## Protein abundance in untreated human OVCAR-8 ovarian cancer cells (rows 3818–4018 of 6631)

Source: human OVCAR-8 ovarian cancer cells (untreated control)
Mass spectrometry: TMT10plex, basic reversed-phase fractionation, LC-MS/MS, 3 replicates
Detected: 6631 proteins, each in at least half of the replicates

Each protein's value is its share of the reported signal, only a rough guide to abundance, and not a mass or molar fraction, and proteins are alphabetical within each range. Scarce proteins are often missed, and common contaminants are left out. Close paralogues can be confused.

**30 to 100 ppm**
AAAS; AASS; ABCB7; ABHD12; ABHD16A; ADGRG6; ADPGK; AIDA; AIFM2; AMBRA1; AMZ2; ANAPC4; ANKRD1; ARHGEF11.
ASCC1; ASS1; ATP2B3/ATP2B1; ATP6V1G1/ATP6V1G2; BDH2; BPNT2; C19orf47; C19orf53; C5orf24; CARD10; CASP7; CASP8AP2; CCNH; CCNT1.
CDC25B; CDC26; CETN3; CHAC2; CHMP1A; CHMP3; CHST14; CLK1; CLPTM1L; COL1A2; COPS7A; COQ5; COX5A; COX6C.
CUSTOS; CYTH3; DCTN6; DHX33; DPAGT1; DPP7; EIF2B2; EIPR1; EMD; EMSY; ENDOD1; ENY2; EPHB2; EPM2AIP1.
ERCC2; ETNK1; F11R; F13A1; FADS3; FAM135A; FAM210A; FASTKD2; FLYWCH2; FOSL2; GABARAPL2; GATD1; GET1; GET4.
GLTP; GPAA1; GPAT3/GPAT4; GPC6/GPC4; GPRASP2; GPS2; HCFC2; HEATR5B; HJURP; HLCS; IQCB1; IQSEC1; ITGA5; ITPRID2.
JUNB; KIFC3; KNTC1; KTI12; LAMTOR5; LRSAM1; MAEA; MAP2K7; MAP3K2; MDK; MED13; MED19; MED23; METTL1.
MGAT1; MICB; MIOS; MLF2; MLLT1; MMGT1; MRPL13; MRPL2; MRRF; MSL1; MYO5C/MYO5A/MYO5B; NCALD/HPCA/HPCAL1; NCBP2/NCBP2L; NCSTN.
NDUFAF3; NDUFC2-KCTD14/NDUFC2; NDUFV3; NEK6; NME7; NOP10; NT5C3A; NUDT1; NUDT4B/NUDT10/NUDT4/…; OPHN1; ORMDL2; OSTF1; OTUD5; OTUD6B.
PAK1; PAM16; PDCD2; PDPK2P/PDPK1; PHF10; PMS2; POGLUT1; POP4; PPP4R3B; PTAR1; PTPN6; PTPN9; QPRT; QRSL1.
RAB11FIP5; RAB23; RABGGTB; RCC1L; RELCH; RHOG; RNF126; RUNX1; SCAI; SCD; SENP6; SEPTIN3; SEPTIN8; SH3BGRL3.
SLC30A9; SLC35B2; SMAP2; SNRPF; SNTB2; SORBS3; SRRM4/CDK13; SSU72; STAMBP; STARD7; STIM2; SULT1A3/SULT1A1/SULT1A2/…; SUMF2; TAF10.
TARS2; TAX1BP1; TBC1D10B; TBC1D13; TIMM29; TMED4; TMEM263; TPMT; TRAPPC13; TRIM11; TRMT61A; TRMT61B; TSR3; UBAC1.
UBL5; USF1; UXS1; VKORC1L1; VPS51; WARS2; WASL; WDFY1; ZBTB7A; ZC3H3; ZER1; ZFAND3; ZFAND6; ZFP91.
ZGPAT; ZMYM1; ZMYND11; ZNF593; ZNFX1.